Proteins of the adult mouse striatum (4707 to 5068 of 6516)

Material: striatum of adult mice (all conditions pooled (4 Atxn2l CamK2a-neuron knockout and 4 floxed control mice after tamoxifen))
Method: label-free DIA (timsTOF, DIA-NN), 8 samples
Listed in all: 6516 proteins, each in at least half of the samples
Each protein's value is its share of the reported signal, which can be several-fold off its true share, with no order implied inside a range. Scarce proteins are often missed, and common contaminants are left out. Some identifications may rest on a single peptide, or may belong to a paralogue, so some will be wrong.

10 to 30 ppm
ACVR1
AKAP13
ALDH1A2
ALS2
ANO8
ANPEP
ASIC2
CC2D1B
CCDC86
CDK19
CLCN2
DPCD
DUSP15
GLRA2
GNPAT
GOLT1B
GPR37
GTPBP4
HS2ST1
INPP5B
JAG1
LRRTM4
MINDY3
MLYCD
MRPS5
MYL4
NINJ1
NMNAT2
NUDT4
PHLPP1
PPFIA1
PPIE
PRRC1
PTGFRN
RABEP2
RNF128
RPIA
S100a11 Protein S100
SGPL1
SNAP23
SREK1
SYMPK
TERF2IP
TSPAN9
USP35
VAMP8
VANGL1
ZMYND8

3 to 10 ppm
ACP2
AGBL4
AHDC1
ALG11
AMIGO1
ANAPC2
ANTXR1
APC2
AQR
ARC
ARHGAP10
ARHGAP20
ARL14EP
ARSA
ATG101
ATG4C
ATP11A
ATP2A3
ATXN1
BAG3
BBS7
BIN2
BLOC1S1
BOK
BORCS6
C17orf75
C1orf43
C2orf72
C9orf78
CA10
CACNG7
CALCRL
CAPG
CBR4
Ccdc127 CC127 protein from Chionis minor
CCDC134 Coiled-coil domain-containing protein 134 isoform X2 from Carlito syrichta
CCDC149 Coiled-coil domain containing 149 from Naja naja
CCDC32
CDH18
CELF3
CEP152
CEP41
CHD2
CHD3
CHEK1
CIBAR1
CNOT11
CNTN6
COG7
COIL
COQ5
COX7A2L
CPSF2
CRADD
CRNKL1
CSTF2T
DCUN1D4
DDX3Y
DHPS
DHRS7B
DHX38
DIDO1
DIXDC1
DNAJC28
DNAJC9
DUSP28
DVL3
DZANK1
ECHS1
ECSIT
EDEM3
EEIG2
EFNB2
EIF2B5
EIF4ENIF1
ELAVL2
ERBB4
ERCC4
ERO1B
ESYT2
EXOSC1
EXOSC2
F2
FAH
FAM169A Soluble lamin-associated protein of 75 kDa isoform X2 from Neomonachus schauinslandi
FAM219A Protein FAM219A isoform X2 from Astyanax mexicanus
FAT1
FBXL2
FBXO30
FBXO38
FBXW2
FCHSD2
FGGY
FKBP1B
FKBP5
FOXK1
FRMD4B
FRMPD3
FRMPD4
FUT9
GAA
GABPA
GAS2L1
GBA1
GCC1
GDPD5
GFM2
GFOD1
GGA2
GHITM
GLRA3
GLRX2
GNE
GPAT4
GPX5
GRID2
GRWD1
GTF2H1
GTF3C1
GTF3C3
HAGHL
HERC2
HM13
HNRNPA1
IGKV4-1
INTS12
ITGA7
IWS1
JPH3
KAT8
KCTD10
KCTD13
KCTD21
KIF1C
KIF21B
KLHL11
KLHL4
KPNA6
KPTN
LDB1
LIPE
LPCAT2
LRRN1
MAP3K2
MATN4
MBNL1
MED21
MGRN1
MIB2
MIF4GD
MIGA1
MMAA
MPPED2
MRE11
MRGBP
MRI1
MROH1
MRPS7
MTMR3
MTR
MYO1E
NAT10
NCOA1
NDN
NFIB
NFKB1
NKRF
NOL4L
NOS1AP
NPRL2
NRF1
NRP2
NUAK1
NUP188
NYAP1
OGFOD1
OPRD1
OSBPL3
OSBPL7
OTUD4
P4HTM
PAG1
PARL
PAXBP1
PCBP4
PCYOX1
PCYT1A
PDCL
PFKFB3
PHAF1
PHC2
PHIP
PKN2
PLCD3
PLPPR2
PNPLA6
PNPLA8
PODXL
POFUT2
POLR2H
POLR3D
PPP1R3D
PPP4R2
PRDM16
PRELP
PRICKLE1
PRKAG2
PRKCZ
PSMG3
PTDSS2
PTGS1
RAB28
RALGPS1
RALGPS2
RASGEF1A
RASGRP1
RBM5
RBMS1
REXO4
RHOF
RHOQ
RIC8A
RIC8B
RICTOR
RIMKLA
RMDN2
RND3
RNF146
RNF220
RPL3L
RPS6KA4
RSF1
RWDD2A
SAMHD1
SCGN
SECISBP2L
SEL1L
SELENOK
SERPINI1
SGSM2
SH2D3C
SIN3B
SLC25A24
SLC2A13
SLC6A9
SLC9A9
SLIT1
SMG9
SMPD4
SOAT1
SOWAHA
SP4
SPATS2L
SPECC1L
SPHKAP
SPRED2
SPTLC2
SRF
STAMBP
STAMBPL1
STK3
STK38
SUMO1
TBCEL
TCF20
TECPR2
TFIP11
TGFBI
THNSL2
THOC5
THRA
TLK2
TMEM132E Transmembrane protein 132E from Ursus americanus
tmem145 Transmembrane protein 145 isoform X2 from Carassius auratus
TMEM161B Transmembrane protein 161B from Phocoena sinus
TMEM62
TMLHE
TNFAIP1
TOP3B
TRAF7
TTC38
TTC8
TUBA8
TUT7
TXNDC15
UBAP1
UBE2J2
UNC13B
UQCC1
USF1
USP12
USP22
VANGL2
VEZT
VSTM2B
WASHC3
WDFY2
WDR17
WDR35
WDR41
WDR70
WWP2
XDH
XPNPEP3
XPO6
YEATS4
ZFAND2B
ZFAND6
ZFYVE26
ZFYVE27
ZMAT3
ZMYM3
ZNF148
ZNRF1